Protein abundance in Zymomonas mobilis ZM4 grown anaerobically in glucose minimal medium (rows 1–356 of 1426)

Zymomonas mobilis is an ethanol-producing alphaproteobacterium. It ferments glucose through the Entner–Doudoroff pathway, then converts pyruvate to ethanol with pyruvate decarboxylase and alcohol dehydrogenase. Here strain ZM4 was grown anaerobically in a defined glucose minimal medium to mid-exponential phase (OD600 about 0.5). These cultures are the reference for experiments in plant-biomass hydrolysate.

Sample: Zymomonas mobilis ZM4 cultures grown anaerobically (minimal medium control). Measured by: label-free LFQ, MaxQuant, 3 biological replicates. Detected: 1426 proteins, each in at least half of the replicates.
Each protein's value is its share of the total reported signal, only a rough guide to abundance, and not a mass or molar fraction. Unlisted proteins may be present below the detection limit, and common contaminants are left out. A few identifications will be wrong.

1. tuf, Elongation factor Tu	2.5%
2. ZMO0152, Pyruvate kinase	2.3%
3. gap, Glyceraldehyde-3-phosphate dehydrogenase	2.1%
4. groEL, Chaperonin GroEL	2%
5. fusA, Elongation factor G	1.9%
6. pdc, Pyruvate decarboxylase	1.9%
7. dnaK, Chaperone protein DnaK	1.5%
8. eno, Enolase	1.3%
9. ZMO1117, Glutamate synthase [NADPH] large chain	1.3%
10. edd, Phosphogluconate dehydratase	1.3%
11. ZMO1798, 30S ribosomal protein S1	1.3%
12. ZMO1000	1.3%
13. ZMO0493, Glutamine synthetase	1.3%
14. pgk, Phosphoglycerate kinase	1.2%
15. rpoB, DNA-directed RNA polymerase subunit beta	1.2%
16. rpoC, DNA-directed RNA polymerase subunit beta'	1.2%
17. atpD, ATP synthase subunit beta	1.1%
18. tig, Trigger factor	1.1%
19. ZMO1354, OmpA/MotB domain protein	1.1%
20. zwf, Glucose-6-phosphate 1-dehydrogenase	0.98%
21. rpsE, Small ribosomal subunit protein uS5	0.92%
22. rpsD, Small ribosomal subunit protein uS4	0.87%
23. rpsC, Small ribosomal subunit protein uS3	0.83%
24. ZMO0883	0.8%
25. atpA, ATP synthase subunit alpha	0.73%
26. gpmA, 2,3-bisphosphoglycerate-dependent phosphoglycerate mutase	0.7%
27. adhB, Alcohol dehydrogenase 2	0.69%
28. rplD, Large ribosomal subunit protein uL4	0.67%
29. ZMO1522, TonB-dependent receptor	0.66%
30. rplB, Large ribosomal subunit protein uL2	0.65%
31. gfo, Glucose--fructose oxidoreductase	0.64%
32. ZMO0279, Cold-shock DNA-binding domain protein	0.64%
33. rplY, Large ribosomal subunit protein bL25	0.64%
34. ZMO1321	0.64%
35. rplC, Large ribosomal subunit protein uL3	0.62%
36. ZMO1490, Outer membrane protein beta-barrel domain-containing protein	0.62%
37. rplI, Large ribosomal subunit protein bL9	0.61%
38. ilvC, Ketol-acid reductoisomerase (NADP(+))	0.6%
39. glyA, Serine hydroxymethyltransferase	0.59%
40. fhs, Formate--tetrahydrofolate ligase	0.57%
41. glk, Glucokinase	0.56%
42. pnp, Polyribonucleotide nucleotidyltransferase	0.53%
43. ZMO0166	0.53%
44. rpsP, Small ribosomal subunit protein bS16	0.52%
45. rplA, Large ribosomal subunit protein uL1	0.51%
46. rplF, Large ribosomal subunit protein uL6	0.51%
47. metK, S-adenosylmethionine synthase	0.5%
48. infB, Translation initiation factor IF-2	0.49%
49. ZMO1491, Outer membrane protein beta-barrel domain-containing protein	0.49%
50. rpsB, Small ribosomal subunit protein uS2	0.48%
51. ZMO1471	0.46%
52. rpsG, Small ribosomal subunit protein uS7	0.43%
53. rplX, Large ribosomal subunit protein uL24	0.42%
54. ZMO1407	0.41%
55. ZMO2002	0.41%
56. ZMO1422, Peptidase M16 domain protein	0.4%
57. rpoA, DNA-directed RNA polymerase subunit alpha	0.39%
58. pgi, Glucose-6-phosphate isomerase	0.39%
59. ZMO1019, Deoxyhypusine synthase-like protein	0.36%
60. argG, Argininosuccinate synthase	0.35%
61. ZMO1716, Biopolymer transport protein ExbB	0.35%
62. rplN, Large ribosomal subunit protein uL14	0.35%
63. eda, 2-dehydro-3-deoxy-phosphogluconate aldolase	0.34%
64. thiC, Phosphomethylpyrimidine synthase	0.32%
65. rpsH, Small ribosomal subunit protein uS8	0.32%
66. ZMO0611, Flagellar hook protein FlgE	0.32%
67. rplO, Large ribosomal subunit protein uL15	0.32%
68. ZMO1776, Aminopeptidase	0.32%
69. ZMO0722, Endothelin-converting enzyme 1	0.31%
70. alaS, Alanine--tRNA ligase	0.31%
71. ZMO1891, Threonine synthase	0.31%
72. frk, Fructokinase	0.31%
73. ZMO0556	0.3%
74. rplL, Large ribosomal subunit protein bL12	0.29%
75. ZMO1116, Glutamate synthase, small subunit	0.29%
76. ZMO1685, D-3-phosphoglycerate dehydrogenase	0.29%
77. hisD, Histidinol dehydrogenase	0.28%
78. ZMO1424	0.27%
79. ZMO0837	0.27%
80. ZMO1694, TonB-dependent receptor	0.26%
81. ZMO0884	0.26%
82. ZMO0676	0.26%
83. ahcY, Adenosylhomocysteinase	0.26%
84. ZMO1309	0.26%
85. groES, Co-chaperonin GroES	0.25%
86. ZMO0342, Aminotransferase	0.25%
87. rpsQ, Small ribosomal subunit protein uS17	0.25%
88. rplS, Large ribosomal subunit protein bL19	0.24%
89. leuS, Leucine--tRNA ligase	0.24%
90. rplK, Large ribosomal subunit protein uL11	0.24%
91. ZMO0408	0.24%
92. pheT, Phenylalanine--tRNA ligase beta subunit	0.24%
93. ZMO0973, Hopanoid biosynthesis associated radical SAM protein HpnJ	0.24%
94. ZMO0874, Hopanoid biosynthesis associated radical SAM protein HpnH	0.24%
95. rplP, Large ribosomal subunit protein uL16	0.24%
96. ZMO0339, Phosphomannomutase	0.23%
97. rpsM, Small ribosomal subunit protein uS13	0.23%
98. rplV, Large ribosomal subunit protein uL22	0.23%
99. ZMO0193	0.23%
100. tsf, Elongation factor Ts	0.23%
101. ZMO0912, DUF885 domain-containing protein	0.22%
102. ZMO1717, TonB family protein	0.22%
103. ZMO0187, Phospho-2-dehydro-3-deoxyheptonate aldolase	0.22%
104. ZMO0687, Thiamine pyrophosphate protein TPP binding domain protein	0.22%
105. ispG, 4-hydroxy-3-methylbut-2-en-1-yl diphosphate synthase (flavodoxin)	0.22%
106. ZMO0543, Aconitate hydratase A	0.22%
107. cysI, Sulfite reductase [NADPH] hemoprotein beta-component	0.22%
108. ileS, Isoleucine--tRNA ligase	0.21%
109. ZMO1593, Peptidase M61 domain protein	0.21%
110. ZMO1692, Enoyl-[acyl-carrier-protein] reductase [NADH]	0.21%
111. purA, Adenylosuccinate synthetase	0.21%
112. ZMO1137, Phosphoserine phosphatase	0.21%
113. guaA, GMP synthase [glutamine-hydrolyzing]	0.2%
114. ZMO0183	0.2%
115. ZMO1684, phosphoserine transaminase	0.2%
116. ZMO0467, Parvulin-like PPIase	0.19%
117. ZMO1996	0.19%
118. ZMO0994, Late embryogenesis abundant protein	0.19%
119. aspS, Aspartate--tRNA(Asp/Asn) ligase	0.19%
120. ZMO1653, Aspartokinase	0.18%
121. proS, Proline--tRNA ligase	0.18%
122. gnl, Gluconolactonase	0.18%
123. rpsK, Small ribosomal subunit protein uS11	0.18%
124. gatA, Glutamyl-tRNA(Gln) amidotransferase subunit A	0.17%
125. thrS, Threonine--tRNA ligase	0.17%
126. ZMO0128, TonB-dependent receptor	0.17%
127. ZMO1732, Alkyl hydroperoxide reductase C	0.17%
128. ZMO1757, Gluconokinase	0.17%
129. ZMO1570, Formate acetyltransferase	0.17%
130. ZMO1557	0.17%
131. ZMO0585	0.17%
132. tolB, Tol-Pal system protein TolB	0.17%
133. ZMO1278, 3-oxoacyl-[acyl-carrier-protein] synthase 2	0.17%
134. ZMO0234, Probable periplasmic serine endoprotease DegP-like	0.16%
135. ZMO1609, Uncharacterized protein	0.16%
136. ZMO1109, Tetratricopeptide repeat protein	0.16%
137. gltX2, Glutamate--tRNA ligase 2	0.16%
138. ZMO0980, Beta sliding clamp	0.16%
139. ZMO0913, Branched-chain-amino-acid aminotransferase	0.16%
140. ZMO1113, FAD-dependent pyridine nucleotide-disulfide oxidoreductase	0.16%
141. ispH, 4-hydroxy-3-methylbut-2-enyl diphosphate reductase	0.15%
142. ZMO1771, Iron-containing alcohol dehydrogenase	0.15%
143. clpX, ATP-dependent Clp protease ATP-binding subunit ClpX	0.15%
144. ZMO0027	0.15%
145. ZMO1496	0.15%
146. ZMO1912	0.15%
147. valS, Valine--tRNA ligase	0.15%
148. cysJ, Sulfite reductase [NADPH] flavoprotein alpha-component	0.14%
149. purL, Phosphoribosylformylglycinamidine synthase subunit PurL	0.14%
150. grpE, Protein GrpE	0.14%
151. ZMO0692	0.14%
152. ZMO0843	0.14%
153. ZMO1488	0.14%
154. rpmE, Large ribosomal subunit protein bL31	0.14%
155. ZMO0405, ATP-dependent Clp protease, ATP-binding subunit clpA	0.14%
156. ZMO0847, Carbohydrate-selective porin OprB	0.13%
157. ZMO1039, Ribonucleoside-diphosphate reductase	0.13%
158. ZMO0247, Heat shock protein HslVU, ATPase subunit HslU	0.13%
159. ZMO0252, Major intrinsic protein	0.13%
160. ZMO1444	0.13%
161. secA, Protein translocase subunit SecA	0.12%
162. ZMO0153, Probable transcriptional regulatory protein ZMO0153	0.12%
163. gatB, Aspartyl/glutamyl-tRNA(Asn/Gln) amidotransferase subunit B	0.12%
164. ZMO1779, Antibiotic biosynthesis monooxygenase	0.12%
165. ZMO0844, Sporulation domain protein	0.12%
166. pyrG, CTP synthase	0.12%
167. ZMO1468, Uncharacterized protein	0.12%
168. ZMO0376	0.12%
169. rplQ, Large ribosomal subunit protein bL17	0.12%
170. ZMO1583	0.12%
171. dapD, 2,3,4,5-tetrahydropyridine-2,6-dicarboxylate N-succinyltransferase	0.12%
172. ZMO1623	0.12%
173. rpsF, Small ribosomal subunit protein bS6	0.11%
174. leuB, 3-isopropylmalate dehydrogenase	0.11%
175. rplW, Large ribosomal subunit protein uL23	0.11%
176. rplJ, Large ribosomal subunit protein uL10	0.11%
177. rpmB, Large ribosomal subunit protein bL28	0.11%
178. ZMO0878	0.11%
179. ZMO1727, Aminotransferase	0.11%
180. ZMO0905, Periplasmic glucan biosynthesis protein MdoG	0.11%
181. ZMO0474	0.11%
182. ZMO0662, Adenylosuccinate lyase	0.11%
183. pdhB, Pyruvate dehydrogenase E1 component subunit beta	0.11%
184. ZMO1347, Aromatic amino acid beta-eliminating lyase/threonine aldolase	0.11%
185. rpmA, Large ribosomal subunit protein bL27	0.11%
186. ZMO0329, Inositol-1-monophosphatase	0.11%
187. leuC, 3-isopropylmalate dehydratase large subunit	0.11%
188. ZMO0704, AMP-dependent synthetase and ligase	0.11%
189. ZMO1148	0.11%
190. ilvD, Dihydroxy-acid dehydratase	0.11%
191. aroB, 3-dehydroquinate synthase	0.1%
192. ZMO0709	0.1%
193. purC, Phosphoribosylaminoimidazole-succinocarboxamide synthase	0.1%
194. ZMO1345, Aminopeptidase N	0.1%
195. ZMO1025, Anaerobic ribonucleoside-triphosphate reductase	0.1%
196. ZMO0735, Biotin carboxylase	0.1%
197. glmS, Glutamine--fructose-6-phosphate aminotransferase [isomerizing]	0.1%
198. ZMO1040, TonB-dependent receptor	0.1%
199. ZMO1142, Thioredoxin reductase	0.1%
200. ZMO1519	0.1%
201. ZMO0475, Riboflavin synthase	0.099%
202. ZMO1721, Glyoxalase/bleomycin resistance protein/dioxygenase	0.098%
203. ZMO1092	0.098%
204. ZMO0492, Nitrogen regulatory protein P-II	0.097%
205. sucC, Succinate--CoA ligase [ADP-forming] subunit beta	0.095%
206. ZMO1955, malate dehydrogenase (oxaloacetate-decarboxylating)	0.094%
207. ZMO1139, Acetolactate synthase	0.093%
208. pdhA, Pyruvate dehydrogenase E1 component subunit alpha	0.091%
209. ZMO0724	0.091%
210. ZMO1715, Biopolymer transport protein ExbD/TolR	0.091%
211. ZMO1659	0.09%
212. ZMO1184, Electron transfer flavoprotein-ubiquinone oxidoreductase	0.089%
213. topA, DNA topoisomerase 1	0.089%
214. uvrA, UvrABC system protein A	0.088%
215. ZMO1927, Signal peptide peptidase SppA, 67K type	0.088%
216. efp, Elongation factor P	0.087%
217. ZMO0090, Short-chain dehydrogenase/reductase SDR	0.087%
218. ZMO1300, Uncharacterized protein	0.086%
219. ZMO0567	0.086%
220. folD, Bifunctional protein FolD	0.085%
221. ZMO0485, Acyl-CoA dehydrogenase domain protein	0.085%
222. ZMO0544, Isocitrate dehydrogenase [NADP]	0.085%
223. ZMO1479, Electron transfer flavoprotein subunit alpha	0.084%
224. ZMO0773, Peptidyl-prolyl cis-trans isomerase	0.084%
225. ZMO1475, TonB-dependent receptor plug	0.083%
226. serS, Serine--tRNA ligase	0.082%
227. pyrH, Uridylate kinase	0.082%
228. ZMO1167, Peptidase S15	0.081%
229. ZMO0004	0.081%
230. ZMO0890	0.081%
231. clpP, ATP-dependent Clp protease proteolytic subunit	0.08%
232. ZMO1544, Cobaltochelatase subunit CobS	0.08%
233. rpsR, Small ribosomal subunit protein bS18	0.08%
234. ZMO0144, L-aspartate oxidase	0.079%
235. carA, Carbamoyl phosphate synthase small chain	0.079%
236. ZMO0120, Dihydroorotate dehydrogenase	0.079%
237. ZMO0327, Sulfurtransferase	0.079%
238. ZMO0491, Peptidase M24	0.079%
239. ZMO2004	0.078%
240. ZMO1686, tRNA synthetase class II (G H P and S)	0.078%
241. ZMO0987	0.078%
242. ZMO1754, Aldehyde Dehydrogenase	0.078%
243. ZMO0684, CRISPR-associated protein, Csy3 family	0.077%
244. rplE, Large ribosomal subunit protein uL5	0.076%
245. atpG, ATP synthase gamma chain	0.075%
246. ZMO1767, UTP--glucose-1-phosphate uridylyltransferase	0.075%
247. lepA, Elongation factor 4	0.075%
248. rpmI, Large ribosomal subunit protein bL35	0.075%
249. ZMO0202, Methyl-accepting chemotaxis sensory transducer	0.073%
250. ZMO1417, DEAD/DEAH box helicase domain protein	0.073%
251. ZMO0965, Efflux pump membrane protein	0.071%
252. thiG, Thiazole synthase	0.071%
253. ZMO0483, Homoserine dehydrogenase	0.071%
254. ZMO1272, Succinylglutamic semialdehyde dehydrogenase	0.071%
255. ZMO0453	0.07%
256. ZMO1222, 3-oxoacyl-[acyl-carrier-protein] reductase	0.07%
257. rplR, Large ribosomal subunit protein uL18	0.069%
258. ZMO0409	0.069%
259. ZMO0176, Transketolase	0.069%
260. rph, Ribonuclease PH	0.069%
261. ZMO1429, RND efflux system, outer membrane lipoprotein, NodT family	0.069%
262. ZMO1344, Aldo/keto reductase	0.069%
263. aroA, 3-phosphoshikimate 1-carboxyvinyltransferase	0.069%
264. ZMO1652, 2-nitropropane dioxygenase NPD	0.069%
265. ZMO1480, Electron transfer flavoprotein subunit beta	0.068%
266. ZMO1133, Carbonic anhydrase	0.067%
267. ZMO1866, Beta-lactamase domain protein	0.067%
268. ZMO1409, Inositol monophosphatase	0.067%
269. ZMO0976, Mutant aldo/keto reductase	0.066%
270. ZMO1270, 8-amino-7-oxononanoate synthase	0.066%
271. ZMO1369, Agmatine deiminase	0.065%
272. ZMO1200, Sugar-phosphate isomerase, RpiB/LacA/LacB family	0.064%
273. ZMO1508	0.064%
274. argH, Argininosuccinate lyase	0.064%
275. purD, Phosphoribosylamine--glycine ligase	0.063%
276. ZMO0318, Short-chain dehydrogenase/reductase SDR	0.063%
277. ZMO0903	0.062%
278. rplU, Large ribosomal subunit protein bL21	0.062%
279. ZMO1299, Capsular polysaccharide biosynthesis protein	0.062%
280. lysA, Diaminopimelate decarboxylase	0.061%
281. ZMO1764, ErfK/YbiS/YcfS/YnhG family protein	0.061%
282. ZMO0918, Catalase	0.061%
283. murA, UDP-N-acetylglucosamine 1-carboxyvinyltransferase	0.06%
284. ZMO0257, Two component transcriptional regulator, winged helix family	0.06%
285. ZMO0635, Flagellar motor switch protein FliG	0.06%
286. recA, Protein RecA	0.06%
287. nifH, Nitrogenase iron protein	0.058%
288. pdxH, Pyridoxine/pyridoxamine 5'-phosphate oxidase	0.058%
289. greA, Transcription elongation factor GreA	0.058%
290. ZMO1934, N-6 DNA methylase	0.058%
291. ZMO0127, S1/P1 nuclease	0.057%
292. cysS, Cysteine--tRNA ligase	0.057%
293. ZMO0344, Peptidase U62 modulator of DNA gyrase	0.057%
294. murC, UDP-N-acetylmuramate--L-alanine ligase	0.057%
295. ZMO1925, Peptidase U32	0.057%
296. ZMO1291, Peptidase S10 serine carboxypeptidase	0.057%
297. ZMO1825, Nitrogenase molybdenum-iron protein beta chain	0.057%
298. murB, UDP-N-acetylenolpyruvoylglucosamine reductase	0.056%
299. ZMO1034, Calcium-binding EF-hand-containing protein	0.056%
300. ZMO1707	0.056%
301. ZMO1529, Efflux transporter, RND family, MFP subunit	0.056%
302. lpd, Dihydrolipoyl dehydrogenase	0.056%
303. ZMO1511, DUF4167 domain-containing protein	0.055%
304. pheS, Phenylalanine--tRNA ligase alpha subunit	0.055%
305. ZMO1124, Two component, sigma54 specific, transcriptional regulator, Fis family	0.055%
306. ZMO0449, Ancillary SecYEG translocon subunit/Cell division coordinator CpoB TPR domain-containing protein	0.055%
307. ZMO1298, TonB-dependent receptor plug	0.055%
308. ZMO1895, PfkB domain protein	0.054%
309. ZMO0794, Prolyl oligopeptidase	0.054%
310. gltX1, Glutamate--tRNA ligase 1	0.054%
311. mutS, DNA mismatch repair protein MutS	0.054%
312. ZMO1421	0.054%
313. pdhC, Dihydrolipoyllysine-residue acetyltransferase component of pyruvate dehydrogenase complex	0.054%
314. ZMO0610, Flagellar basal-body rod protein FlgF	0.053%
315. frr, Ribosome-recycling factor	0.053%
316. ZMO1311	0.053%
317. ZMO1107, Transcriptional regulator, AsnC family	0.052%
318. accA, Acetyl-coenzyme A carboxylase carboxyl transferase subunit alpha	0.052%
319. dxs2, 1-deoxy-D-xylulose-5-phosphate synthase 2	0.052%
320. ZMO0917, 2-nitropropane dioxygenase, NPD	0.052%
321. ZMO1879, Delta-aminolevulinic acid dehydratase	0.052%
322. ZMO1355, ABC transporter related protein	0.051%
323. ZMO1075	0.051%
324. ZMO1388, Glutathione hydrolase proenzyme	0.05%
325. dxr, 1-deoxy-D-xylulose 5-phosphate reductoisomerase	0.05%
326. argJ, Arginine biosynthesis bifunctional protein ArgJ	0.05%
327. ZMO0441, ATP12 ATPase	0.049%
328. ZMO1733, Transcriptional regulator, LysR family	0.049%
329. ZMO0468	0.049%
330. ZMO0806, Leucyl aminopeptidase	0.049%
331. leuD, 3-isopropylmalate dehydratase small subunit	0.049%
332. ZMO0712	0.049%
333. ZMO2025, Biopolymer transport protein ExbD/TolR	0.048%
334. ZMO0220, Ferredoxin	0.048%
335. ZMO1348	0.047%
336. ispDF, Bifunctional enzyme IspD/IspF	0.047%
337. rpoZ, DNA-directed RNA polymerase subunit omega	0.047%
338. ZMO1689, Dihydroorotase, multifunctional complex type	0.047%
339. ZMO1180	0.047%
340. ZMO0435, 17 kDa surface antigen	0.046%
341. thrB, Homoserine kinase	0.046%
342. ZMO1899	0.046%
343. fabZ, 3-hydroxyacyl-[acyl-carrier-protein] dehydratase FabZ	0.046%
344. hisA, 1-(5-phosphoribosyl)-5-[(5-phosphoribosylamino)methylideneamino] imidazole-4-carboxamide isomerase	0.046%
345. adhA, Alcohol dehydrogenase 1	0.046%
346. ZMO0708	0.046%
347. hisC, Histidinol-phosphate aminotransferase	0.046%
348. ZMO0992, Peptidase S10 serine carboxypeptidase	0.046%
349. ZMO1897	0.046%
350. ZMO0355	0.045%
351. ZMO0748, Cysteine synthase	0.045%
352. dapA, 4-hydroxy-tetrahydrodipicolinate synthase	0.045%
353. ZMO1223, Malonyl CoA-acyl carrier protein transacylase	0.045%
354. ZMO1571, Cytochrome bd ubiquinol oxidase subunit I	0.045%
355. ZMO0452, Pyrrolo-quinoline quinone	0.045%
356. ZMO0587, Orotidine 5'-phosphate decarboxylase	0.045%

Fermentation enzymes sit at the top next to translation factors and chaperones. They include pyruvate kinase, glyceraldehyde-3-phosphate dehydrogenase, pyruvate decarboxylase, enolase and the Entner–Doudoroff enzyme phosphogluconate dehydratase, which is typical of this organism's very high glycolytic flux.